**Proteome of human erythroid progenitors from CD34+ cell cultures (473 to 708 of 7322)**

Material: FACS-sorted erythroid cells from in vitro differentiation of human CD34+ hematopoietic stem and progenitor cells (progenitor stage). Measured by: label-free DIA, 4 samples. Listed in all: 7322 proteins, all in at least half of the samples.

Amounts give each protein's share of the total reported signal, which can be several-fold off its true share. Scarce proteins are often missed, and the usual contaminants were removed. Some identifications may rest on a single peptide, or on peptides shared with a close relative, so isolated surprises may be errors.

EIF1B (Eukaryotic translation initiation factor 1b) [O60739]: 370 ppm; HPRT1 (Hypoxanthine-guanine phosphoribosyltransferase) [P00492]: 370 ppm; PRKCSH (Isoform of P14314, Glucosidase 2 subunit beta) [K7ELL7]: 370 ppm; DDB1 (DNA damage-binding protein 1) [Q16531]: 370 ppm; EIF3E (Eukaryotic translation initiation factor 3 subunit E) [P60228]: 370 ppm; RAB5C (Ras-related protein Rab-5C) [P51148]: 370 ppm; ACO2 (Aconitate hydratase, mitochondrial) [Q99798]: 370 ppm; ATP6V1E1 (V-type proton ATPase subunit E 1) [P36543]: 370 ppm; UQCRC1 (Cytochrome b-c1 complex subunit 1, mitochondrial) [P31930]: 370 ppm; COX7C (Cytochrome c oxidase subunit 7C, mitochondrial) [P15954]: 370 ppm; ARHGDIB (Rho GDP-dissociation inhibitor 2) [P52566]: 370 ppm; PSME2 (Proteasome activator complex subunit 2) [Q9UL46]: 370 ppm; SF3B1 (Splicing factor 3B subunit 1) [O75533]: 370 ppm.
EIF3L (Eukaryotic translation initiation factor 3 subunit L) [Q9Y262]: 370 ppm; ERH (Enhancer of rudimentary homolog) [P84090]: 360 ppm; ANP32B (Acidic leucine-rich nuclear phosphoprotein 32 family member B) [Q92688]: 360 ppm; SNRPA (U1 small nuclear ribonucleoprotein A) [P09012]: 360 ppm; PARP1 (Poly [ADP-ribose] polymerase 1) [P09874]: 360 ppm; ARPC4 (Actin-related protein 2/3 complex subunit 4) [P59998]: 360 ppm; PSMD11 (26S proteasome non-ATPase regulatory subunit 11) [O00231]: 360 ppm; EIF3K (Eukaryotic translation initiation factor 3 subunit K) [Q9UBQ5]: 360 ppm; SERPINB1 (Leukocyte elastase inhibitor) [P30740]: 360 ppm; EIF3D (Eukaryotic translation initiation factor 3 subunit D) [O15371]: 360 ppm; BAZ1B (Tyrosine-protein kinase BAZ1B) [Q9UIG0]: 360 ppm; FASN (Fatty acid synthase) [P49327]: 360 ppm; CAPN1 (Calpain-1 catalytic subunit) [P07384]: 360 ppm.
RPL32 (Large ribosomal subunit protein eL32) [P62910]: 360 ppm; MPO (Myeloperoxidase) [P05164]: 360 ppm; CSE1L (Exportin-2) [P55060]: 360 ppm; CDC37 (Hsp90 co-chaperone Cdc37) [Q16543]: 360 ppm; MAPRE1 (Microtubule-associated protein RP/EB family member 1) [Q15691]: 360 ppm; CAPRIN1 (Caprin-1) [Q14444]: 360 ppm; DNAJC9 (DnaJ homolog subfamily C member 9) [Q8WXX5]: 360 ppm; UQCRFS1 (Cytochrome b-c1 complex subunit Rieske, mitochondrial) [P47985]: 350 ppm; RAC2 (Ras-related C3 botulinum toxin substrate 2) [P15153]: 350 ppm; TBCA (Tubulin-specific chaperone A) [O75347]: 350 ppm; OAT (Ornithine aminotransferase, mitochondrial) [P04181]: 350 ppm; GSPT1 (Eukaryotic peptide chain release factor GTP-binding subunit ERF3A) [P15170]: 350 ppm; LAPTM5 (Lysosomal-associated transmembrane protein 5) [Q13571]: 350 ppm.
SHMT2 (Serine hydroxymethyltransferase, mitochondrial) [P34897]: 350 ppm; DNAJC8 (DnaJ homolog subfamily C member 8) [O75937]: 350 ppm; PUF60 (Poly(U)-binding-splicing factor PUF60) [Q9UHX1]: 350 ppm; ITPR2 (Inositol 1,4,5-trisphosphate-gated calcium channel ITPR2) [Q14571]: 350 ppm; EIF6 (Eukaryotic translation initiation factor 6) [P56537]: 340 ppm; PPP1CA (Serine/threonine-protein phosphatase PP1-alpha catalytic subunit) [P62136]: 340 ppm; PSMC2 (26S proteasome regulatory subunit 7) [P35998]: 340 ppm; TRAP1 (Heat shock protein 75 kDa, mitochondrial) [Q12931]: 340 ppm; FUS (RNA-binding protein FUS) [P35637]: 340 ppm; AP1M1 (AP-1 complex subunit mu-1) [Q9BXS5]: 340 ppm; EIF3A (Eukaryotic translation initiation factor 3 subunit A) [Q14152]: 340 ppm; RPN2 (Dolichyl-diphosphooligosaccharide--protein glycosyltransferase subunit 2) [P04844]: 340 ppm; ACP1 (Low molecular weight phosphotyrosine protein phosphatase) [P24666]: 340 ppm.
RBM39 (RNA-binding protein 39) [Q14498]: 330 ppm; DDX21 (Nucleolar RNA helicase 2) [Q9NR30]: 330 ppm; USP14 (Ubiquitin carboxyl-terminal hydrolase 14) [P54578]: 330 ppm; ICE1 (Little elongation complex subunit 1) [Q9Y2F5]: 330 ppm; SLC25A3 (Solute carrier family 25 member 3) [Q00325]: 330 ppm; GNAI2 (Guanine nucleotide-binding protein G(i) subunit alpha-2) [P04899]: 330 ppm; AARS1 (Alanine--tRNA ligase, cytoplasmic) [P49588]: 330 ppm; CORO1A (Coronin-1A) [P31146]: 330 ppm; YARS1 (Tyrosine--tRNA ligase, cytoplasmic) [P54577]: 330 ppm; ACAA2 (3-ketoacyl-CoA thiolase, mitochondrial) [P42765]: 330 ppm; OLA1 (Obg-like ATPase 1) [Q9NTK5]: 330 ppm; FSCN1 (Fascin) [Q16658]: 330 ppm; ATP1A1 (Sodium/potassium-transporting ATPase subunit alpha-1) [P05023]: 330 ppm.
SDSL (Serine dehydratase-like) [Q96GA7]: 330 ppm; EIF1AY (Eukaryotic translation initiation factor 1A, Y-chromosomal) [O14602]: 330 ppm; TLN2 (Talin-2) [Q9Y4G6]: 330 ppm; EEF1B2 (Elongation factor 1-beta) [P24534]: 330 ppm; RPS27 (Small ribosomal subunit protein eS27) [P42677]: 330 ppm; GOT2 (Aspartate aminotransferase, mitochondrial) [P00505]: 330 ppm; H1-3 (Histone H1.3) [P16402]: 330 ppm; DHX15 (ATP-dependent RNA helicase DHX15) [O43143]: 320 ppm; GMFG (Glia maturation factor gamma) [O60234]: 320 ppm; EIF2S3 (Eukaryotic translation initiation factor 2 subunit 3) [P41091]: 320 ppm; CPOX (Oxygen-dependent coproporphyrinogen-III oxidase, mitochondrial) [P36551]: 320 ppm; COX7A2 (Cytochrome c oxidase subunit 7A2, mitochondrial) [P14406]: 320 ppm; API5 (Apoptosis inhibitor 5) [Q9BZZ5]: 320 ppm.
PRKDC (DNA-dependent protein kinase catalytic subunit) [P78527]: 320 ppm; PSMC6 (26S proteasome regulatory subunit 10B) [P62333]: 320 ppm; GRHPR (Glyoxylate reductase/hydroxypyruvate reductase) [Q9UBQ7]: 320 ppm; IPO5 (Importin-5) [O00410]: 320 ppm; VPS35 (Vacuolar protein sorting-associated protein 35) [Q96QK1]: 320 ppm; NUP93 (Nuclear pore complex protein Nup93) [Q8N1F7]: 320 ppm; ESYT1 (Extended synaptotagmin-1) [Q9BSJ8]: 320 ppm; NARS1 (Asparagine--tRNA ligase, cytoplasmic) [O43776]: 320 ppm; EIF3F (Eukaryotic translation initiation factor 3 subunit F) [O00303]: 320 ppm; PSMA2 (Proteasome subunit alpha type-2) [P25787]: 320 ppm; GLOD4 (Glyoxalase domain-containing protein 4) [Q9HC38]: 320 ppm; RPLP1 (Large ribosomal subunit protein P1) [P05386]: 320 ppm; PRDX4 (Peroxiredoxin-4) [Q13162]: 320 ppm.
RALY (RNA-binding protein Raly) [Q9UKM9]: 320 ppm; EPRS1 (Bifunctional glutamate/proline--tRNA ligase) [P07814]: 320 ppm; ACADVL (Very long-chain specific acyl-CoA dehydrogenase, mitochondrial) [P49748]: 320 ppm; PSMC5 (26S proteasome regulatory subunit 8) [P62195]: 310 ppm; TOP1MT (DNA topoisomerase I, mitochondrial) [Q969P6]: 310 ppm; SEPTIN7 (Septin-7) [Q16181]: 310 ppm; NAP1L1 (Nucleosome assembly protein 1-like 1) [P55209]: 310 ppm; PSMD3 (26S proteasome non-ATPase regulatory subunit 3) [O43242]: 310 ppm; EIF3I (Eukaryotic translation initiation factor 3 subunit I) [Q13347]: 310 ppm; IMPDH1 (Inosine-5'-monophosphate dehydrogenase 1) [P20839]: 310 ppm; SNRPD2 (Small nuclear ribonucleoprotein Sm D2) [P62316]: 310 ppm; FARSB (Phenylalanine--tRNA ligase beta subunit) [Q9NSD9]: 310 ppm; SEPTIN2 (Septin-2) [Q15019]: 310 ppm.
ELOB (Elongin-B) [Q15370]: 310 ppm; C4orf50 (Uncharacterized protein C4orf50) [Q6ZRC1]: 310 ppm; BTF3 (Transcription factor BTF3) [P20290]: 310 ppm; ETFA (Electron transfer flavoprotein subunit alpha, mitochondrial) [P13804]: 310 ppm; HMGB2 (High mobility group protein B2) [P26583]: 310 ppm; SDHA (Succinate dehydrogenase [ubiquinone] flavoprotein subunit, mitochondrial) [P31040]: 310 ppm; ESD (S-formylglutathione hydrolase) [P10768]: 310 ppm; TCEA1 (Transcription elongation factor A protein 1) [P23193]: 310 ppm; ARPC3 (Actin-related protein 2/3 complex subunit 3) [O15145]: 300 ppm; PSMB2 (Proteasome subunit beta type-2) [P49721]: 300 ppm; FKBP3 (Peptidyl-prolyl cis-trans isomerase FKBP3) [Q00688]: 300 ppm; RAB14 (Ras-related protein Rab-14) [P61106]: 300 ppm; HARS1 (Histidine--tRNA ligase, cytoplasmic) [P12081]: 300 ppm.
TOP1 (DNA topoisomerase 1) [P11387]: 300 ppm; PSMD2 (26S proteasome non-ATPase regulatory subunit 2) [Q13200]: 300 ppm; XYLT1 (Xylosyltransferase 1) [Q86Y38]: 300 ppm; HSPH1 (Heat shock protein 105 kDa) [Q92598]: 300 ppm; CAPZA1 (F-actin-capping protein subunit alpha-1) [P52907]: 300 ppm; SRSF6 (Serine/arginine-rich splicing factor 6) [Q13247]: 300 ppm; ANXA7 (Annexin A7) [P20073]: 300 ppm; RCC1 (Regulator of chromosome condensation) [P18754]: 300 ppm; PSMD8 (26S proteasome non-ATPase regulatory subunit 8) [P48556]: 300 ppm; FH (Fumarate hydratase, mitochondrial) [P07954]: 300 ppm; RANGAP1 (Ran GTPase-activating protein 1) [P46060]: 300 ppm; SF3B3 (Splicing factor 3B subunit 3) [Q15393]: 300 ppm; YWHAH (14-3-3 protein eta) [Q04917]: 300 ppm.
PRPF8 (Pre-mRNA-processing-splicing factor 8) [Q6P2Q9]: 300 ppm; MACIR (Macrophage immunometabolism regulator) [Q96GV9]: 300 ppm; PFKP (ATP-dependent 6-phosphofructokinase, platelet type) [Q01813]: 300 ppm; EIF3H (Eukaryotic translation initiation factor 3 subunit H) [O15372]: 300 ppm; APEH (Acylamino-acid-releasing enzyme) [P13798]: 300 ppm; SFXN1 (Sideroflexin-1) [Q9H9B4]: 290 ppm; PSMB7 (Proteasome subunit beta type-7) [Q99436]: 290 ppm; TSN (Translin) [Q15631]: 290 ppm; MTDH (Protein LYRIC) [Q86UE4]: 290 ppm; CSRP1 (Cysteine and glycine-rich protein 1) [P21291]: 290 ppm; G3BP1 (Ras GTPase-activating protein-binding protein 1) [Q13283]: 290 ppm; TOP2A (DNA topoisomerase 2-alpha) [P11388]: 290 ppm; SSR4 (Translocon-associated protein subunit delta) [P51571]: 290 ppm.
CSDE1 (Cold shock domain-containing protein E1) [O75534]: 290 ppm; ADH5 (Alcohol dehydrogenase class-3) [P11766]: 290 ppm; ARHGDIA (Rho GDP-dissociation inhibitor 1) [P52565]: 290 ppm; BSG (Basigin) [P35613]: 290 ppm; LAP3 (Cytosol aminopeptidase) [P28838]: 290 ppm; PMPCB (Mitochondrial-processing peptidase subunit beta) [O75439]: 290 ppm; PSME3 (Proteasome activator complex subunit 3) [P61289]: 290 ppm; ETF1 (Eukaryotic peptide chain release factor subunit 1) [P62495]: 290 ppm; PCMT1 (Protein-L-isoaspartate(D-aspartate) O-methyltransferase) [P22061]: 290 ppm; SNRNP70 (U1 small nuclear ribonucleoprotein 70 kDa) [P08621]: 290 ppm; BZW1 (eIF5-mimic protein 2) [Q7L1Q6]: 290 ppm; TPD52L2 (Tumor protein D54) [O43399]: 290 ppm; HMGB3 (High mobility group protein B3) [O15347]: 290 ppm.
STRAP (Serine-threonine kinase receptor-associated protein) [Q9Y3F4]: 290 ppm; REXO2 (Oligoribonuclease, mitochondrial) [Q9Y3B8]: 290 ppm; CAND1 (Cullin-associated NEDD8-dissociated protein 1) [Q86VP6]: 290 ppm; PPA2 (Inorganic pyrophosphatase 2, mitochondrial) [Q9H2U2]: 290 ppm; KARS1 (Lysine--tRNA ligase) [Q15046]: 280 ppm; HDAC2 (Histone deacetylase 2) [Q92769]: 280 ppm; UBA2 (SUMO-activating enzyme subunit 2) [Q9UBT2]: 280 ppm; SRM (Spermidine synthase) [P19623]: 280 ppm; FTH1 (Ferritin heavy chain) [P02794]: 280 ppm; PABPC4 (Polyadenylate-binding protein 4) [Q13310]: 280 ppm; ATP6V1B2 (V-type proton ATPase subunit B, brain isoform) [P21281]: 280 ppm; DSTN (Destrin) [P60981]: 280 ppm; PPA1 (Inorganic pyrophosphatase) [Q15181]: 280 ppm.
RARS1 (Arginine--tRNA ligase, cytoplasmic) [P54136]: 280 ppm; MT-ATP8 (ATP synthase F(0) complex subunit 8) [P03928]: 280 ppm; RNF13 (E3 ubiquitin-protein ligase RNF13) [O43567]: 280 ppm; SORD (Sorbitol dehydrogenase) [Q00796]: 280 ppm; TPT1 (Translationally-controlled tumor protein) [P13693]: 280 ppm; COPA (Coatomer subunit alpha) [P53621]: 280 ppm; PLP2 (Proteolipid protein 2) [Q04941]: 280 ppm; CDC42 (Cell division control protein 42 homolog) [P60953]: 280 ppm; DLD (Dihydrolipoyl dehydrogenase, mitochondrial) [P09622]: 280 ppm; ACTL6A (Actin-like protein 6A) [O96019]: 270 ppm; PSMC4 (26S proteasome regulatory subunit 6B) [P43686]: 270 ppm; LARS1 (Leucine--tRNA ligase, cytoplasmic) [Q9P2J5]: 270 ppm; HCLS1 (Hematopoietic lineage cell-specific protein) [P14317]: 270 ppm.
MTPN (Myotrophin) [P58546]: 270 ppm; PDHA1 (Pyruvate dehydrogenase E1 component subunit alpha, somatic form, mitochondrial) [P08559]: 270 ppm; FERMT3 (Fermitin family homolog 3) [Q86UX7]: 270 ppm; LXN (Latexin) [Q9BS40]: 270 ppm; SNRPF (Small nuclear ribonucleoprotein F) [P62306]: 270 ppm; STT3A (Dolichyl-diphosphooligosaccharide--protein glycosyltransferase subunit STT3A) [P46977]: 270 ppm; SOD2 (Superoxide dismutase [Mn], mitochondrial) [P04179]: 270 ppm; CD82 (CD82 antigen) [P27701]: 270 ppm; NIPAL1/NIPA2 (Magnesium transporter NIPA3) [Q6NVV3]: 270 ppm; PFAS (Phosphoribosylformylglycinamidine synthase) [O15067]: 270 ppm; ANK1 (Ankyrin-1) [P16157]: 270 ppm; MAT2A (S-adenosylmethionine synthase isoform type-2) [P31153]: 270 ppm; RAPH1 (Ras-associated and pleckstrin homology domains-containing protein 1) [Q70E73]: 270 ppm.
NIPAL4 (Magnesium transporter NIPA4) [Q0D2K0]: 270 ppm; CAST (Calpastatin) [P20810]: 270 ppm; GREB1L (GREB1-like protein) [Q9C091]: 270 ppm; PAK2 (Serine/threonine-protein kinase PAK 2) [Q13177]: 270 ppm; TMEM109 (Voltage-gated monoatomic cation channel TMEM109) [Q9BVC6]: 260 ppm; IMMT (Isoform of Q16891, MICOS complex subunit MIC60) [C9J406]: 260 ppm; CMBL (Carboxymethylenebutenolidase homolog) [Q96DG6]: 260 ppm; HAT1 (Histone acetyltransferase type B catalytic subunit) [O14929]: 260 ppm; G3BP2 (Ras GTPase-activating protein-binding protein 2) [Q9UN86]: 260 ppm; TARS1 (Threonine--tRNA ligase 1, cytoplasmic) [P26639]: 260 ppm; HSPA1L (Heat shock 70 kDa protein 1-like) [P34931]: 260 ppm; SRP9 (Signal recognition particle 9 kDa protein) [P49458]: 260 ppm; ATP5ME (ATP synthase F(0) complex subunit e, mitochondrial) [P56385]: 260 ppm.
PLD3 (5'-3' exonuclease PLD3) [Q8IV08]: 260 ppm; MBNL1 (Muscleblind-like protein 1) [Q9NR56]: 260 ppm; ATP2A2 (Sarcoplasmic/endoplasmic reticulum calcium ATPase 2) [P16615]: 260 ppm; B4DLN1 (cDNA FLJ60124, highly similar to Mitochondrial dicarboxylate carrier): 260 ppm; UGP2 (UTP--glucose-1-phosphate uridylyltransferase) [Q16851]: 260 ppm; ERP44 (Endoplasmic reticulum resident protein 44) [Q9BS26]: 260 ppm; SLC3A2 (Amino acid transporter heavy chain SLC3A2) [P08195]: 260 ppm; TFR2 (Transferrin receptor protein 2) [Q9UP52]: 260 ppm; TUBA1C (Tubulin alpha-1C chain) [Q9BQE3]: 260 ppm; TXNRD1 (Thioredoxin reductase 1, cytoplasmic) [Q16881]: 260 ppm; CALU (Calumenin) [O43852]: 260 ppm; PSMB4 (Proteasome subunit beta type-4) [P28070]: 260 ppm; UBE2D3/UBE2D2 (Ubiquitin-conjugating enzyme E2 D3) [P61077]: 260 ppm.
EIF4E (Eukaryotic translation initiation factor 4E) [P06730]: 260 ppm; PGLS (6-phosphogluconolactonase) [O95336]: 260 ppm; HP1BP3 (Heterochromatin protein 1-binding protein 3) [Q5SSJ5]: 260 ppm; PSMD4 (26S proteasome non-ATPase regulatory subunit 4) [P55036]: 260 ppm; PPP2R1A (Serine/threonine-protein phosphatase 2A 65 kDa regulatory subunit A alpha isoform) [P30153]: 260 ppm; USP5 (Ubiquitin carboxyl-terminal hydrolase 5) [P45974]: 260 ppm; LARP1 (La-related protein 1) [Q6PKG0]: 260 ppm; LRBA (Lipopolysaccharide-responsive and beige-like anchor protein) [P50851]: 260 ppm; HEBP1 (Heme-binding protein 1) [Q9NRV9]: 260 ppm; ATP5IF1 (ATPase inhibitor, mitochondrial) [Q9UII2]: 250 ppm; RAB6A (Ras-related protein Rab-6A) [P20340]: 250 ppm; ENO3 (Beta-enolase) [P13929]: 250 ppm; ARPC2 (Actin-related protein 2/3 complex subunit 2) [O15144]: 250 ppm.
IPO4 (Importin-4) [Q8TEX9]: 250 ppm; TMEM260 (Protein O-mannosyl-transferase TMEM260) [Q9NX78]: 250 ppm.